Proteome of laser-microdissected basal keratinocytes from human skin epidermis (rows 1–262 of 2625)

Basal keratinocytes were identified by immunofluorescence in formalin-fixed, paraffin-embedded healthy human skin, using staining for pan-cytokeratin without the suprabasal marker keratin 10. They were then cut out by laser microdissection from membrane slides processed with glycerol-assisted heat-induced antigen retrieval. The basal layer is the proliferative compartment of the epidermis that sits on the basement membrane and gives rise to the differentiating suprabasal layers.

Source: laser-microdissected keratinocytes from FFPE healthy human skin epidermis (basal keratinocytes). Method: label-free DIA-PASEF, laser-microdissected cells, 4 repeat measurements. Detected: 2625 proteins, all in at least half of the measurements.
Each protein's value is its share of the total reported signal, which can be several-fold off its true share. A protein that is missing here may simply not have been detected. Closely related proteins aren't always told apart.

* KRT14 [P02533]: 83000 ppm
* KRT5 [P13647]: 70000 ppm
* H3-7 [Q5TEC6]: 50000 ppm
* H4C1 [P62805]: 41000 ppm
* H2BC1 [Q96A08]: 36000 ppm
* H2AC20/H2AC18 [Q16777]: 30000 ppm
* LGALS7 [P47929]: 23000 ppm
* ACTB/ACTG1 [P60709]: 13000 ppm
* KRT1 [P04264]: 13000 ppm
* H1-4 [P10412]: 13000 ppm
* H2AC21 [Q8IUE6]: 11000 ppm
* PKM [P14618]: 11000 ppm
* H3C1/H3-3A/H3-4/… [P68431]: 11000 ppm
* KRT15 [P19012]: 9000 ppm
* KRT10 [P13645]: 8700 ppm
* YWHAZ [P63104]: 7000 ppm
* HSPA8 [P11142]: 6400 ppm
* DSP [P15924]: 5600 ppm
* CRIP1 [P50238]: 5600 ppm
* ANXA2 [P07355]: 5100 ppm
* HSPA1A/HSPA1B [P0DMV8]: 4800 ppm
* H1-5 [P16401]: 4700 ppm
* PKP1 [Q13835]: 4600 ppm
* JUP [P14923]: 4400 ppm
* LDHA [P00338]: 4300 ppm
* YWHAB [P31946]: 4100 ppm
* KRT2 [P35908]: 3700 ppm
* LMNA [P02545]: 3700 ppm
* EEF1A1/EEF1A1P5 [P68104]: 3700 ppm
* SFN [P31947]: 3600 ppm
* TUBA1C [Q9BQE3]: 3600 ppm
* H2BC12/H2BC5/H2BC4/… [O60814]: 3500 ppm
* ACTBL2 [Q562R1]: 3400 ppm
* PLEC [Q15149]: 3200 ppm
* EZR [P15311]: 3000 ppm
* HSPB1 [P04792]: 2900 ppm
* HNRNPA1 [P09651]: 2800 ppm
* HNRNPA2B1 [P22626]: 2800 ppm
* UBB/UBC/RPS27A/… [P0CG47]: 2800 ppm
* DSC3 [Q14574]: 2700 ppm
* TUBA4A [P68366]: 2700 ppm
* PRDX1 [Q06830]: 2600 ppm
* KRT6A [P02538]: 2500 ppm
* GSTP1 [P09211]: 2500 ppm
* CALM1 [P62158]: 2500 ppm
* PPIA [P62937]: 2500 ppm
* COL7A1 [Q02388]: 2400 ppm
* LGALS3 [P17931]: 2400 ppm
* H2BC11/H2BC17/H2BC3/… [P06899]: 2400 ppm
* S100A11 [P31949]: 2300 ppm
* KRT31 [Q15323]: 2200 ppm
* KRT19 [P08727]: 2200 ppm
* NCL [P19338]: 2200 ppm
* S100A10 [P60903]: 2200 ppm
* EEF2 [P13639]: 2100 ppm
* HNRNPC [P07910]: 2100 ppm
* AHNAK [Q09666]: 2100 ppm
* CKB [P12277]: 2100 ppm
* ENO1 [P06733]: 2100 ppm
* TAGLN2 [P37802]: 2000 ppm
* COL1A1 [P02452]: 1800 ppm
* TXN [P10599]: 1800 ppm
* MACROH2A1 [O75367]: 1800 ppm
* ANXA1 [P04083]: 1700 ppm
* CBR1 [P16152]: 1700 ppm
* PRDX5 [P30044]: 1700 ppm
* ATP5F1A [P25705]: 1600 ppm
* TUBB [P07437]: 1600 ppm
* ATP5F1B [P06576]: 1600 ppm
* GAPDH [P04406]: 1500 ppm
* SFPQ [P23246]: 1500 ppm
* CALML3 [P27482]: 1500 ppm
* CFL1 [P23528]: 1500 ppm
* HNRNPK [P61978]: 1400 ppm
* ASS1 [P00966]: 1400 ppm
* PFN1 [P07737]: 1400 ppm
* NPM1 [P06748]: 1400 ppm
* MYL6 [P60660]: 1400 ppm
* DSG1 [Q02413]: 1400 ppm
* HMGB1 [P09429]: 1400 ppm
* RPS4X [P62701]: 1300 ppm
* VIM [P08670]: 1300 ppm
* RPL6 [Q02878]: 1300 ppm
* ALDH3A1 [P30838]: 1300 ppm
* TRIM29 [Q14134]: 1300 ppm
* PGK1 [P00558]: 1200 ppm
* RPL7 [P18124]: 1200 ppm
* S100A6 [P06703]: 1200 ppm
* HSP90AB1 [P08238]: 1200 ppm
* TACSTD2 [P09758]: 1200 ppm
* HNRNPU [Q00839]: 1200 ppm
* RPL3 [P39023]: 1200 ppm
* RPL23A [P62750]: 1200 ppm
* COL1A2 [P08123]: 1200 ppm
* COL17A1 [Q9UMD9]: 1100 ppm
* RPL13 [P26373]: 1100 ppm
* MSN [P26038]: 1100 ppm
* PKP3 [Q9Y446]: 1100 ppm
* ACTN4 [O43707]: 1100 ppm
* HSP90AA1 [P07900]: 1100 ppm
* HBA1 [P69905]: 1100 ppm
* H1-0 [P07305]: 1100 ppm
* HNRNPD [Q14103]: 1100 ppm
* RAN [P62826]: 1100 ppm
* RPS13 [P62277]: 1000 ppm
* RPL10A [P62906]: 1000 ppm
* XRCC5 [P13010]: 1000 ppm
* TRAP1 [Q12931]: 1000 ppm
* ATP1A1 [P05023]: 1000 ppm
* SERPINB5 [P36952]: 1000 ppm
* IGHG1 [P01857]: 1000 ppm
* H2AZ1/H2AZ2 [P0C0S5]: 1000 ppm
* TPI1 [P60174]: 1000 ppm
* RPSA [P08865]: 1000 ppm
* TUBB4B [P68371]: 990 ppm
* ARPC3 [O15145]: 980 ppm
* GPNMB [Q14956]: 980 ppm
* PHGDH [O43175]: 970 ppm
* RNH1 [P13489]: 960 ppm
* RPS9 [P46781]: 950 ppm
* RPL27A [P46776]: 950 ppm
* MYH9 [P35579]: 950 ppm
* PRDX6 [P30041]: 940 ppm
* RPL15 [P61313]: 940 ppm
* RPL8 [P62917]: 940 ppm
* RPS6 [P62753]: 940 ppm
* YWHAE [P62258]: 930 ppm
* TPPP3 [Q9BW30]: 930 ppm
* PRDX2 [P32119]: 920 ppm
* IQGAP1 [P46940]: 910 ppm
* DDX39B [Q13838]: 910 ppm
* TKT [P29401]: 900 ppm
* RPS8 [P62241]: 900 ppm
* COL3A1 [P02461]: 890 ppm
* RPS3A [P61247]: 890 ppm
* RAD23B [P54727]: 890 ppm
* CS [O75390]: 870 ppm
* CAPN1 [P07384]: 860 ppm
* SRSF3 [P84103]: 860 ppm
* RPS25 [P62851]: 850 ppm
* HSPA5 [P11021]: 850 ppm
* HSPA2 [P54652]: 850 ppm
* RPS3 [P23396]: 830 ppm
* PLS3 [P13797]: 820 ppm
* SRSF6 [Q13247]: 820 ppm
* PARK7 [Q99497]: 810 ppm
* PEBP1 [P30086]: 800 ppm
* TMEM43 [Q9BTV4]: 800 ppm
* ANXA7 [P20073]: 790 ppm
* PA2G4 [Q9UQ80]: 770 ppm
* ALDH2 [P05091]: 770 ppm
* CLIC1 [O00299]: 750 ppm
* AHNAK2 [Q8IVF2]: 750 ppm
* PDLIM1 [O00151]: 750 ppm
* GNG12 [Q9UBI6]: 740 ppm
* HP1BP3 [Q5SSJ5]: 740 ppm
* ANXA5 [P08758]: 730 ppm
* PDIA3 [P30101]: 720 ppm
* RPL18 [Q07020]: 720 ppm
* GDI2 [P50395]: 710 ppm
* CAPG [P40121]: 710 ppm
* APRT [P07741]: 700 ppm
* MDH1 [P40925]: 700 ppm
* RPS20 [P60866]: 700 ppm
* RPS2 [P15880]: 700 ppm
* RTN4 [Q9NQC3]: 700 ppm
* EIF5A [P63241]: 700 ppm
* PDCD4 [Q53EL6]: 690 ppm
* RPL38 [P63173]: 690 ppm
* RPS26 [P62854]: 690 ppm
* HNRNPR [O43390]: 690 ppm
* RPL28 [P46779]: 690 ppm
* EIF4A1 [P60842]: 680 ppm
* RPS11 [P62280]: 680 ppm
* COL6A3 [P12111]: 670 ppm
* RPL19 [P84098]: 670 ppm
* RPL12 [P30050]: 670 ppm
* EEF1G [P26641]: 660 ppm
* TPM3 [P06753]: 660 ppm
* RBMX [P38159]: 660 ppm
* CRYAB [P02511]: 660 ppm
* SRSF2 [Q01130]: 660 ppm
* RPL26 [P61254]: 650 ppm
* RPS16 [P62249]: 650 ppm
* CYB5R1 [Q9UHQ9]: 650 ppm
* ITGA6 [P23229]: 650 ppm
* RPL31 [P62899]: 650 ppm
* RPS14 [P62263]: 640 ppm
* RACK1 [P63244]: 640 ppm
* FBL [P22087]: 630 ppm
* SLC25A5 [P05141]: 630 ppm
* ALDOA [P04075]: 630 ppm
* RPL4 [P36578]: 620 ppm
* CAP1 [Q01518]: 620 ppm
* RPS15A [P62244]: 620 ppm
* S100A14 [Q9HCY8]: 620 ppm
* CTNNA1 [P35221]: 610 ppm
* DST [Q03001]: 610 ppm
* HDGF [P51858]: 610 ppm
* RPS28 [P62857]: 610 ppm
* DLST [P36957]: 610 ppm
* DDX17 [Q92841]: 600 ppm
* GSN [P06396]: 600 ppm
* FLNA [P21333]: 600 ppm
* EVPL [Q92817]: 600 ppm
* AHCY [P23526]: 600 ppm
* LASP1 [Q14847]: 600 ppm
* CD9 [P21926]: 600 ppm
* TUFM [P49411]: 600 ppm
* CBR3 [O75828]: 600 ppm
* COL18A1 [P39060]: 600 ppm
* MDH2 [P40926]: 590 ppm
* LMNB1 [P20700]: 590 ppm
* S100A4 [P26447]: 590 ppm
* RPS18 [P62269]: 580 ppm
* ANXA8 [P13928]: 580 ppm
* PYGB [P11216]: 570 ppm
* CYFIP1 [Q7L576]: 570 ppm
* FUS [P35637]: 570 ppm
* HLA-A [P04439]: 570 ppm
* RPL34 [P49207]: 560 ppm
* GANAB [Q14697]: 550 ppm
* CTNNB1 [P35222]: 550 ppm
* RPL35 [P42766]: 550 ppm
* RPS7 [P62081]: 550 ppm
* SNRPGP15/SNRPG [A8MWD9]: 550 ppm
* CD44 [P16070]: 540 ppm
* HK1 [P19367]: 540 ppm
* FTH1 [P02794]: 540 ppm
* SNRNP70 [P08621]: 540 ppm
* HNRNPL [P14866]: 540 ppm
* RPL7A [P62424]: 540 ppm
* GNAI3 [P08754]: 540 ppm
* RPLP0 [P05388]: 540 ppm
* PSMA4 [P25789]: 530 ppm
* RPL10 [P27635]: 530 ppm
* DSG3 [P32926]: 530 ppm
* ITGB4 [P16144]: 530 ppm
* BANF1 [O75531]: 530 ppm
* LANCL1 [O43813]: 520 ppm
* GSTM3 [P21266]: 520 ppm
* VCP [P55072]: 520 ppm
* MT-CO2 [P00403]: 520 ppm
* HSP90B1 [P14625]: 510 ppm
* HNRNPH1 [P31943]: 510 ppm
* GNB1/GNB2 [P62873]: 510 ppm
* NME1 [P15531]: 510 ppm
* P4HB [P07237]: 510 ppm
* HADHB [P55084]: 510 ppm
* ARPC4 [P59998]: 510 ppm
* SPTAN1 [Q13813]: 510 ppm
* APEX1 [P27695]: 510 ppm
* RPL11 [P62913]: 500 ppm
* XRCC6 [P12956]: 500 ppm
* HNRNPM [P52272]: 500 ppm
* COX5A [P20674]: 500 ppm
* RPL21 [P46778]: 490 ppm
* PCBP1 [Q15365]: 490 ppm
* CKMT1A [P12532]: 490 ppm
* CAPZA1 [P52907]: 490 ppm
* HNRNPF [P52597]: 480 ppm
* RPL27 [P61353]: 480 ppm

The basal-layer keratins KRT5, KRT14 and KRT15 rank highly, together with desmosomal proteins (desmoplakin, plakophilin-1, plakoglobin, desmocollin-3) and collagen VII, the anchoring-fibril collagen of the basement membrane. The suprabasal keratins KRT1 and KRT10 are present at much lower levels than KRT5 and KRT14, probably from neighbouring cells caught in the cut. The four replicates are technical repeats of the excision, not separate donors.